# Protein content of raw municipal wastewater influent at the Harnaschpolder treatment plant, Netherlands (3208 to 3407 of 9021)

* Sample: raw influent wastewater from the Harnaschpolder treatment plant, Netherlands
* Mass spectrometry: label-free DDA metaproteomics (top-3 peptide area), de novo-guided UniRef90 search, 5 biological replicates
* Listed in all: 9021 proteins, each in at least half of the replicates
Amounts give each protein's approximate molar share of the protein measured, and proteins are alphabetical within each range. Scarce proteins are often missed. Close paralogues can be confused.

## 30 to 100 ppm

| id | description | matched species |
| --- | --- | --- |
| A0A0J0YFK7 | LemA family protein |  |
| A0A0P0LIG6 | DNA-directed RNA polymerase subunit alpha |  |
| A0A0P0MD01 | DNA-directed RNA polymerase subunit alpha |  |
| A0A0Q7L2T5 | ABC transporter substrate-binding protein |  |
| A0A0U3TQI7 | DNA gyrase subunit A |  |
| A0A0W7TZN9 | Small ribosomal subunit protein uS12 |  |
| A0A191TH29 | SusC/RagA family protein |  |
| A0A1C5WPN3 | Aldehyde-alcohol dehydrogenase |  |
| A0A1C6BVK1 | Maltose-binding periplasmic proteins/domains |  |
| A0A1J4TMY4 | ATP-dependent Clp protease ATP-binding subunit ClpX |  |
| A0A1N7CG25 | Small ribosomal subunit protein uS12 |  |
| A0A1R4J8G1 | Sensory subunit of low CO2-induced protein complex putative |  |
| A0A1Y3WAP8 | Small ribosomal subunit protein uS11 |  |
| A0A241V4E1 | DNA gyrase subunit A |  |
| A0A2I8R1C6 | Flagellin |  |
| A0A2N0ZTS3 | Beta-Ig-H3/fasciclin |  |
| A0A2N6FT91 | Transcription termination/antitermination protein NusA |  |
| A0A352RNT6 | SLH domain-containing protein |  |
| A0A357TJB9 | 3-hydroxybutyryl-CoA dehydrogenase |  |
| A0A366MLP7 | Disulfide bond formation protein DsbA |  |
| A0A3B9PJY1 | OmpA-like domain-containing protein |  |
| A0A3C0P0Y1 | Glutamine synthetase |  |
| A0A410UQI5 | Succinate--CoA ligase |  |
| A0A4D4JNU4 | TonB-dependent receptor |  |
| A0A519SEU7 | 50S ribosomal protein L6 |  |
| A0A522JCE6 | DNA-directed RNA polymerase subunit beta' |  |
| A0A5C7QTZ0 | Large ribosomal subunit protein bL17 |  |
| A0A6N0L9I1 | Ribonuclease E |  |
| A0A6N8H1Q5 |  |  |
| A0A6N9RHG1 | Porin |  |
| A0A7V8BKG1 | Elongation factor G |  |
| A0A7X8L5I6 | Pyruvate:ferredoxin oxidoreductase |  |
| A0A974U9B0 | Succinate dehydrogenase flavoprotein subunit |  |
| A0A9E0QCP0 | Tetratricopeptide repeat protein |  |
| abfA | Alpha-N-arabinofuranosidase | Agathobacter rectalis |
| AcdelDRAFT_1422 | Peptidyl-prolyl cis-trans isomerase | Acidovorax delafieldii |
| ACIAD2828 | SCP2 domain-containing protein | Acinetobacter baylyi |
| actP | Cation acetate symporter | Rhodoferax koreensis |
| actP_2 | Cation acetate symporter | Zoogloea ramigera |
| ANXA2 | Annexin | Coturnix japonica |
| ANXA2 | Annexin | Phasianus colchicus |
| ANXA2 | Annexin | Meleagris gallopavo |
| ANXA2 | Annexin A2 | Gallus gallus |
| AS859_07675 | Conjugal transfer protein TraT | Aliarcobacter cryaerophilus |
| ASP | 21 kDa seed protein | Theobroma cacao |
| atpA | ATP synthase subunit alpha | Aeromonas hydrophila |
| BFG52_05675 | SCP-2 sterol transfer family protein | Acinetobacter larvae |
| BHF72_1185 | Efflux transporter RND family MFP subunit | Cloacibacterium normanense |
| BvMPK_0766 | Lipoprotein | Phocaeicola vulgatus |
| BvMPK_4126 | Glutamate synthase | Phocaeicola vulgatus |
| C3729_09685 | Tetratricopeptide repeat family protein | Cloacibacterium normanense |
| C802_00801 | Large ribosomal subunit protein uL10 | Phocaeicola sartorii |
| C802_01875 | OOP family OmpA-OmpF porin | Phocaeicola sartorii |
| CHX27_09100 | LemA family protein | Flavobacterium aurantiibacter |
| CIB84_003500 | Titin | Bambusicola thoracicus |
| CJ671_03405 | Disulfide bond formation protein DsbA | Aliarcobacter cryaerophilus |
| CLCA4 | Calcium-activated chloride channel regulator 4 | Homo sapiens |
| CRU90_00665 | Cold-shock protein | Arcobacter cloacae |
| CUC53_09485 | Maltodextrin-binding protein | Aeromonas cavernicola |
| CUC53_11380 | 30S ribosomal protein S1 | Aeromonas cavernicola |
| CYJ96_09720 | Porin | Faucicola osloensis |
| DFP82_10931 | Putative surface protein with fasciclin (FAS1) repeats | Psychrobacter fozii |
| DFP89_1049 | Phasin protein | Paracoccus lutimaris |
| dnaK | Chaperone protein DnaK | Alistipes indistinctus |
| DPEP1 | Dipeptidase | Gallus gallus |
| DRM93_05360 | 30S ribosomal protein S1 | Aeromonas taiwanensis |
| DW079_08660 | ROK family protein | Segatella copri |
| DW116_09635 | Fibronectin type III domain-containing protein | [Ruminococcus] lactaris |
| DW150_13505 | Large ribosomal subunit protein uL10 | Phocaeicola vulgatus |
| DW783_00535 | SusD and RagB-like outer membrane lipoprotein | Phocaeicola vulgatus |
| DW912_16230 | Flagellin | Agathobacter rectalis |
| DW914_07435 | Flagellin | Roseburia inulinivorans |
| DWW27_02795 | SusD/RagB family nutrient-binding outer membrane lipoprotein | Phocaeicola vulgatus |
| DXD46_01940 | SusD/RagB family nutrient-binding outer membrane lipoprotein | Phocaeicola vulgatus |
| E1I98_22575 | SusD/RagB family nutrient-binding outer membrane lipoprotein | Phocaeicola dorei |
| EII40_01340 | Tetratricopeptide repeat protein | Tannerella forsythia |
| F7D25_12810 | inositol-3-phosphate synthase | Segatella copri |
| F7D73_12030 | TonB-dependent receptor | Segatella copri |
| F942_01735 | SCP2 domain-containing protein | Acinetobacter ursingii |
| F945_02614 | SCP2 domain-containing protein | Acinetobacter rudis |
| F960_02288 | SCP2 domain-containing protein | Acinetobacter gerneri |
| F994_00513 | Porin domain-containing protein | Acinetobacter bohemicus |
| fbaA | Fructose-bisphosphate aldolase | Arcobacter acticola |
| flaA | Flagellin | Aeromonas caviae |
| flaB | Flagellin | Aeromonas caviae |
| fucU | Fucose isomerase | Blautia obeum |
| G2HWH9 | Argininosuccinate synthase |  |
| G2HZ04 | NADPH-dependent 7-cyano-7-deazaguanine reductase |  |
| GAS29_04675 | SusD/RagB family nutrient-binding outer membrane lipoprotein | Phocaeicola vulgatus |
| GAZ06_18000 | Large ribosomal subunit protein uL10 | Phocaeicola vulgatus |
| gdhA | Glutamate dehydrogenase | Hoylesella oralis |
| GPI | Glucose-6-phosphate isomerase | Meleagris gallopavo |
| GPI | Glucose-6-phosphate isomerase | Gallus gallus |
| GPI | Glucose-6-phosphate isomerase | Coturnix japonica |
| HannXRQ_Chr12g0380361 | 11-S seed storage protein plant | Helianthus annuus |
| HanXRQr2_Chr10g0422511 | 11-S seed storage protein plant | Helianthus annuus |
| HLH11_02395 | Trimeric autotransporter adhesin YadA-like C-terminal membrane anchor domain-containing protein | Acinetobacter terrae |
| HLH17_17750 | YadA C-terminal domain-containing protein | Acinetobacter terrae |
| HMPREF1058_01780 | SusD/RagB family nutrient-binding outer membrane lipoprotein | Phocaeicola vulgatus |
| HMPREF1064_01739 | Susd and RagB outer membrane lipoprotein | Phocaeicola dorei |
| HMPREF1168_03240 | 30S ribosomal protein S1 | Aeromonas veronii |
| mdh | Malate dehydrogenase | Bacteroides graminisolvens |
| mqo | malate dehydrogenase (quinone) | Aliarcobacter thereius |
| ompA | Membrane protein | Oxalicibacterium faecigallinarum |
| pat1-k1 | Patatin-05 | Solanum tuberosum |
| pnp | Polyribonucleotide nucleotidyltransferase | Phocaeicola dorei |
| PREVCOP_06089 | TonB-linked outer membrane protein SusC/RagA family | Segatella copri |
| pykF | Pyruvate kinase | Vibrio palustris |
| QNN11_01335 | SusD/RagB family nutrient-binding outer membrane lipoprotein | Phocaeicola dorei |
| queF | NADPH-dependent 7-cyano-7-deazaguanine reductase | Arcobacter caeni |
| queF | NADPH-dependent 7-cyano-7-deazaguanine reductase | Malaciobacter halophilus |
| R5WCP0 | Pyruvate phosphate dikinase |  |
| R6DCW3 | Alcohol dehydrogenase iron-type/glycerol dehydrogenase GldA domain-containing protein |  |
| RCJMB04_1c14 | Glucose-6-phosphate isomerase | Gallus gallus |
| RJG54_07365 | Complement resistance protein TraT | Arcobacter sp. AZ-2023 |
| RMQ66_06900 | Flagellin | Arcobacter sp. AZ-2023 |
| RMQ68_04025 | Complement resistance protein TraT | Arcobacter sp. AZ-2023 |
| rplA | Large ribosomal subunit protein uL1 | Tolumonas auensis |
| rplA | Large ribosomal subunit protein uL1 | Subsaximicrobium wynnwilliamsii |
| rplC | Large ribosomal subunit protein uL3 | Candidatus Profftia tarda |
| rplJ | Large ribosomal subunit protein uL10 | Phocaeicola vulgatus |
| rplL | Large ribosomal subunit protein bL12 | Anaerobium acetethylicum |
| rplP | Large ribosomal subunit protein uL16 | Flavobacterium psychrophilum |
| rplQ | Large ribosomal subunit protein bL17 | Tolumonas osonensis |
| rplU | Large ribosomal subunit protein bL21 | Faecalibacterium cf. |
| rplY | Large ribosomal subunit protein bL25 | Segatella copri |
| rpmB | Large ribosomal subunit protein bL28 | Hallella multisaccharivorax |
| rpmB | Large ribosomal subunit protein bL28 | Moraxella macacae |
| rpoA | DNA-directed RNA polymerase subunit alpha | Polaromonas naphthalenivorans |
| rpoA | DNA-directed RNA polymerase subunit alpha | Limnohabitans planktonicus |
| rpoB | DNA-directed RNA polymerase subunit beta | Geobacillus kaustophilus |
| rpsA | 30S ribosomal protein S1 | Aeromonas caviae |
| rpsL | Small ribosomal subunit protein uS12 | Aeromonas hydrophila |
| RUMLAC_00599 | LPXTG-motif cell wall anchor domain protein | [Ruminococcus] lactaris |
| SAMN02927903_02563 | LemA protein | Flavobacterium caeni |
| SAMN05660845_0412 | LemA protein | Flavobacterium swingsii |
| sugC_1 | ABC transporter ATP-binding component | Bifidobacterium longum |
| Tola_1133 | Outer membrane protein A | Tolumonas auensis |
| typA | Large ribosomal subunit assembly factor BipA | Senegalia massiliensis |
| UniRef100_UPI00033D0193 | SusD/RagB family nutrient-binding outer membrane lipoprotein |  |
| UniRef100_UPI0004DA8CB3 | SusD/RagB family nutrient-binding outer membrane lipoprotein |  |
| UniRef100_UPI00058A452E | 30S ribosomal protein S1 |  |
| UniRef100_UPI0005AB7101 | 30S ribosomal protein S1 |  |
| UniRef100_UPI00072FF9FA | 30S ribosomal protein S1 |  |
| UniRef100_UPI0009FD4F9D | 30S ribosomal protein S12 |  |
| UniRef100_UPI00111117D0 | SusD/RagB family nutrient-binding outer membrane lipoprotein |  |
| UniRef100_UPI00111BC943 | 30S ribosomal protein S1 |  |
| UniRef100_UPI00112F4416 | major outer membrane protein |  |
| UniRef100_UPI00123109FE | SusD/RagB family nutrient-binding outer membrane lipoprotein |  |
| UniRef100_UPI001320428C | 30S ribosomal protein S1 |  |
| UniRef100_UPI001585B367 | SusD/RagB family nutrient-binding outer membrane lipoprotein |  |
| UniRef100_UPI00189BD52D | SusD/RagB family nutrient-binding outer membrane lipoprotein |  |
| UniRef100_UPI00189F8CAF | 50S ribosomal protein L10 |  |
| UniRef100_UPI001C015B83 | SusD/RagB family nutrient-binding outer membrane lipoprotein |  |
| UniRef100_UPI001C2338A0 | SusD/RagB family nutrient-binding outer membrane lipoprotein |  |
| UniRef100_UPI001C24E343 | SusD/RagB family nutrient-binding outer membrane lipoprotein |  |
| UniRef100_UPI001F29B51E | 30S ribosomal protein S1 |  |
| UniRef100_UPI00210E167C | 50S ribosomal protein L10 |  |
| UniRef100_UPI0021B1A167 | complement resistance protein TraT |  |
| UniRef100_UPI0021B58992 | complement resistance protein TraT |  |
| UniRef100_UPI0021B5B6FA | complement resistance protein TraT |  |
| UniRef100_UPI0022DF8B31 | 30S ribosomal protein S1 |  |
| UniRef100_UPI0022E1F3F2 | SusD/RagB family nutrient-binding outer membrane lipoprotein |  |
| UniRef100_UPI0022E81916 | 30S ribosomal protein S1 |  |
| UniRef100_UPI0023DDE939 | 30S ribosomal protein S1 |  |
| UniRef100_UPI00240A657F | malate dehydrogenase |  |
| UniRef100_UPI00242C4815 | OmpA family protein |  |
| UniRef100_UPI002441A87C | 30S ribosomal protein S1 |  |
| UniRef100_UPI00244261BD | 30S ribosomal protein S1 |  |
| UniRef100_UPI00286F2611 | 30S ribosomal protein S1 |  |
| UniRef100_UPI002B2429CC | 30S ribosomal protein S1 |  |
| UniRef100_UPI002B462B6E | 30S ribosomal protein S1 |  |
| UniRef90_UPI0003454F37 | TAT-dependent nitrous-oxide reductase |  |
| UniRef90_UPI0003B377AC | 50S ribosomal protein L6 |  |
| UniRef90_UPI00040F6477 | Sec-dependent nitrous-oxide reductase |  |
| UniRef90_UPI000DB6E03B | LemA family protein |  |
| UniRef90_UPI000EF4593C | OmpA family protein |  |
| UniRef90_UPI001122ABA5 | SCP2 sterol-binding domain-containing protein |  |
| UniRef90_UPI0013314F18 | 30S ribosomal protein S7 |  |
| UniRef90_UPI0015D3CF15 | Rne/Rng family ribonuclease |  |
| UniRef90_UPI0018CD0EA3 | fasciclin domain-containing protein |  |
| UniRef90_UPI0019049749 | flagellin |  |
| UniRef90_UPI00191B21FF | fasciclin domain-containing protein |  |
| UniRef90_UPI001BCC886D | LemA family protein |  |
| UniRef90_UPI001C0D6B15 | cell surface protein |  |
| UniRef90_UPI001C0E20A5 | flagellin |  |
| UniRef90_UPI001C6797F3 | dipeptidase 1 isoform X1 |  |
| UniRef90_UPI001E3CB572 | TonB-dependent receptor plug domain-containing protein |  |
| UniRef90_UPI002006A081 | elongation factor Tu |  |
| UniRef90_UPI0021D28A5C | flagellin |  |
| UniRef90_UPI0023F2D0B6 | TonB-dependent receptor |  |
| UniRef90_UPI00258F82DE | hypothetical protein |  |
| UniRef90_UPI0026086DC9 | hypothetical protein |  |
| UniRef90_UPI002624A5BD | elongation factor G |  |
| UniRef90_UPI00262E7C19 | cation acetate symporter |  |
| UniRef90_UPI002637CCA9 | translation elongation factor Ts |  |
| UniRef90_UPI00273AAEDF | fasciclin domain-containing protein |  |
| UniRef90_UPI002A748DF2 | 30S ribosomal protein S4 |  |
| UniRef90_UPI002D0098B9 | cation acetate symporter |  |
| uxaB | Altronate oxidoreductase | Prevotella lacticifex |